**EEF1G, Elongation factor 1-gamma, Macaca fascicularis**

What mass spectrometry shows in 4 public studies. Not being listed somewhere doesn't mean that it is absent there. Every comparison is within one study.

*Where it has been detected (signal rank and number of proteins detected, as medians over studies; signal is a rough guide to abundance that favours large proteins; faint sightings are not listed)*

* cerebral cortex  #470 of 5300 (1 study)
* spinal cord  #490 of 5200 (1 study)
* liver  #560 of 4300 (1 study)
* sperm  #640 of 1500 (1 study)

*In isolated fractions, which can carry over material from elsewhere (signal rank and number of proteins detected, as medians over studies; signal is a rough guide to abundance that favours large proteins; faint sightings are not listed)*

* cerebral cortex, synaptosomes  #690 of 7900 (1 study)